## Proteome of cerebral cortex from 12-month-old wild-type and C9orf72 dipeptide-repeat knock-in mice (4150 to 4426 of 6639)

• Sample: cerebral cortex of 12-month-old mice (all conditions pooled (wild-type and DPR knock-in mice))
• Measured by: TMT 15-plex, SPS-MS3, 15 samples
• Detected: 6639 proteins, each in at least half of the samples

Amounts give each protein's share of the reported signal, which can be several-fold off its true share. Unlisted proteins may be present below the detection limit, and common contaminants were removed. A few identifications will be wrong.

gene_name	accession	share (ppm)
Ankib1	Q6ZPS6	15
Fbxw11/Btrc	Q5SRY7	15
Luc7l	Q9CYI4	15
Sun2	Q8BJS4	15
Cracd	Q5PR69	15
Rps6kc1	Q8BLK9	15
Eif2b2	Q99LD9	15
Fibp	Q9JI19	15
Srrm1	Q52KI8	15
Sorcs1	Q9JLC4	15
Kctd8	Q50H33	15
Prkab2	Q6PAM0	15
Mief1	Q8BGV8	15
Prelid3a	Q8VE85	15
Plppr1	Q8BFZ2	15
Erlec1	Q8VEH8	15
Rab2b	P59279	15
Adgrg1	Q8K209	15
Slc25a32	Q8BMG8	15
Amdhd2	Q8JZV7	15
Lamtor1	Q9CQ22	15
Nup160	Q9Z0W3	15
Thoc2	B1AZI6	15
Ttc39b	Q8BYY4	15
Pcdh19	Q80TF3	15
Mipep	A6H611	15
Uevld	Q3U1V6	15
Prmt3	Q922H1	15
Pcdh18	Q8VHR0	15
Snx7	Q9CY18	15
Arhgef17	Q80U35	15
Phactr3	Q8BYK5	15
Tanc1	Q0VGY8	15
Chmp5	Q9D7S9	15
Larp4b	Q6A0A2	15
Tmem87a	Q8BXN9	15
Rcan1	Q9JHG6	15
Rabep2	Q91WG2	15
Arl6ip1	Q9JKW0	15
Ilkap	Q8R0F6	15
Tmcc2	Q80W04	15
Sash1	P59808	15
Fkbp1b	Q9Z2I2	15
Slitrk1	Q810C1	15
Cul9	Q80TT8	15
Cpsf3	Q9QXK7	15
Mrps28	Q9CY16	15
Rwdd1	Q9CQK7	15
Fam110b	Q8C739	15
Gpld1	O70362	15
Gns	Q8BFR4	15
Mrps10	Q80ZK0	15
Ptprg	Q05909	15
Th	P24529	15
Kif3c	O35066	15
Cstf1	Q99LC2	15
Herc2	Q4U2R1	15
Saraf	Q8R3Q0	15
Arnt2	Q61324	15
Cyth1	Q9QX11	15
Elac2	Q80Y81	15
Aida	Q8C4Q6	15
Spata2l	Q8BNN1	15
Naprt	Q8CC86	15
Plcb3	P51432	15
Anapc2	Q8BZQ7	15
Tspyl4	Q8VD63	15
Tcf20	Q9EPQ8	15
Psme3	P61290	15
Nos1ap	Q9D3A8	15
Xdh	Q00519	15
Trrap	Q80YV3	15
Fads1	Q920L1	15
Rps6ka1	P18653	15
Exd2	Q8VEG4	15
Qrich1	Q3UA37	15
Slc6a7	Q6PGE7	15
Psd2	Q6P1I6	15
Mrpl32	Q9DCI9	15
Rsl1d1	Q8BVY0	15
Commd9	Q8K2Q0	15
Selenot	P62342	15
Smarcal1	Q8BJL0	15
Fam185a	Q7TPD2	15
Irf3	P70671	15
Ccdc91	Q9D8L5	15
Rabepk	Q8VCH5	15
Sfr1	Q8BP27	15
Mapk8	Q91Y86	15
Ncstn	P57716	15
Armh3	Q6PD19	15
Phlpp1	Q8CHE4	15
Sh3pxd2a	O89032	14
Mettl13	Q91YR5	14
Nrbf2	Q8VCQ3	14
Stam2	O88811	14
Ubxn7	Q6P5G6	14
Apod	P51910	14
Lamp2	P17047	14
Cuedc2	Q9CXX9	14
Akap1	O08715	14
Vezt	Q3ZK22	14
Thtpa	Q8JZL3	14
Ubl3	Q9Z2M6	14
Kcnj4	P52189	14
Trmt61a	Q80XC2	14
Pcid2	Q8BFV2	14
Sft2d2	Q8VD57	14
Ache	P21836	14
Thyn1	Q91YJ3	14
Wdr59	Q8C0M0	14
Ankrd34b	Q3UUF8	14
Lrrtm4	Q80XG9	14
Gfm2	Q8R2Q4	14
Nek9	Q8K1R7	14
Jakmip1	Q8BVL9	14
Arhgef10	Q8C033	14
Fam3c	Q91VU0	14
Ppp1r3g	Q9CW07	14
Nup54	Q8BTS4	14
Nelfb	Q8C4Y3	14
Slc22a17	Q9D9E0	14
Creld2	Q9CYA0	14
Dennd1a	Q8K382	14
Sh3rf1	Q69ZI1	14
Arl1	P61211	14
Gosr1	O88630	14
Lrrc49	Q91YK0	14
Rusf1	Q91W34	14
Mcf2l	Q64096	14
Tmem94	Q7TSH8	14
Tbl2	Q9R099	14
Zfyve19	Q9DAZ9	14
Ttc5	Q99LG4	14
Pigk	Q9CXY9	14
Ccdc9	Q8VC31	14
Cnpy4	Q8BQ47	14
Cdc16	Q8R349	14
Tbl1xr1	Q8BHJ5	14
Dapk3	O54784	14
Rbm4b/Rbm4	Q8VE92	14
Cntn6	Q9JMB8	14
Dym	Q8CHY3	14
Ano10	Q8BH79	14
Ehd2	Q8BH64	14
Sidt1	Q6AXF6	14
Vps37a	Q8CHS8	14
Cox20	Q9D7J4	14
Zmat2	Q9CPW7	14
Borcs6	Q9D6W8	14
Mrpl1	Q99N96	14
Pcmtd1	P59913	14
Lpin2	Q99PI5	14
Sun1	Q9D666	14
Yif1b	Q9CX30	14
Xxylt1	Q3U4G3	14
Ythdf1	P59326	14
Ddx21	Q9JIK5	14
Ramac	Q9CQY2	14
Lmcd1	Q8VEE1	14
Map3k4	O08648	14
Mlip	Q5FW52	14
Mia2	Q91ZV0	14
Adgra1	Q8C4G9	14
Snx25	Q3ZT31	14
Psmg1	Q9JK23	14
Bace1	P56818	14
Tspan13	Q9D8C2	14
Rbck1	Q9WUB0	14
Amacr	O09174	14
Zc3h14	Q8BJ05	14
Fbxo21	Q8VDH1	14
Clcn7	O70496	14
Slc13a5	Q67BT3	14
Snupn	Q80W37	14
Akr1b8	P45377	14
Nhsl3	A2A7S8	14
Mrps2	Q924T2	14
Tbc1d13	Q8R3D1	14
Csmd3	Q80T79	14
Mapkap1	Q8BKH7	14
Rab28	Q99KL7	14
Gabrd	P22933	14
Rnf25	Q9QZR0	14
Psme3ip1	Q91WE2	14
Kank2	Q8BX02	14
Smpd2	O70572	14
Angel2	Q8K1C0	14
Mfge8	P21956	14
Otud4	B2RRE7	14
Hhatl	Q9D1G3	14
Gjc3	Q921C1	14
Rtf1	A2AQ19	14
Nabp2	Q8R2Y9	14
Cnnm3	Q32NY4	14
Cx3cl1	O35188	14
Slc25a44	Q8BGF9	14
Pde6d	O55057	14
Nrip2	Q9JHR9	14
Champ1	Q8K327	14
Pggt1b	Q8BUY9	14
Dab1	P97318	14
Fbxo6	Q9QZN4	13
Zfand2b	Q91X58	13
Nudt12	Q9DCN1	13
Senp7	Q8BUH8	13
Il1rapl1	P59823	13
Tbc1d23	Q8K0F1	13
Rps6kb1	Q8BSK8	13
Miga2	Q8BK03	13
Rab3ip	Q68EF0	13
Smpdl3b	P58242	13
Trmt10c	Q3UFY8	13
Elmod2	Q8BGF6	13
Fastkd2	Q922E6	13
Alg11	Q3TZM9	13
Unk	Q8BL48	13
Rab9a	Q9R0M6	13
Plxdc2	Q9DC11	13
Pla2g6	P97819	13
Ttc9c	Q810A3	13
Kpna6	O35345	13
Cpne8	Q9DC53	13
Zc3h13	E9Q784	13
Fat3	Q8BNA6	13
Ptprf	A2A8L5	13
Lsm4	Q9QXA5	13
Pds5a	Q6A026	13
Commd7	Q8BG94	13
Ikbkb	O88351	13
Ergic3	Q9CQE7	13
Zc3hc1	Q80YV2	13
Thnsl2	Q80W22	13
Scpep1	Q920A5	13
Pdzd11	Q9CZG9	13
Impdh1	P50096	13
Snx15	Q91WE1	13
Cnnm2	Q3TWN3	13
Mkrn2	Q9ERV1	13
Otud7b	B2RUR8	13
Prmt7	Q922X9	13
Kcnj16	Q9Z307	13
Vangl2	Q91ZD4	13
Sh3bp1	P55194	13
Daglb	Q91WC9	13
Rnf20	Q5DTM8	13
Plekha1	Q8BUL6	13
Cog5	Q8C0L8	13
Cbx1	P83917	13
Plg	P20918	13
Top3b	Q9Z321	13
Anapc7	Q9WVM3	13
Il1rap	Q61730	13
Prpf39	Q8K2Z2	13
Bod1	Q5SQY2	13
Ctbp2	P56546	13
Klhl9	Q6ZPT1	13
Megf9	Q8BH27	13
Psmf1	Q8BHL8	13
Pabpn1	Q8CCS6	13
D3Ertd751e	Q8BGN2	13
Znf207	Q9JMD0	13
Cuta	Q9CQ89	13
Tinagl1	Q99JR5	13
Golga7	Q91W53	13
Cdip1	Q9DB75	13
Tdrd3	Q91W18	13
Igbp1	Q61249	13
Cdh8	P97291	13
Zfpl1	Q9DB43	13
Mapk8ip1	Q9WVI9	13
Eef1akmt1	Q9CY45	13
Tmem132a	Q922P8	13
Nptx2	O70340	13
Nup50	Q9JIH2	13
Cstf2	Q8BIQ5	13
Phf6	Q9D4J7	13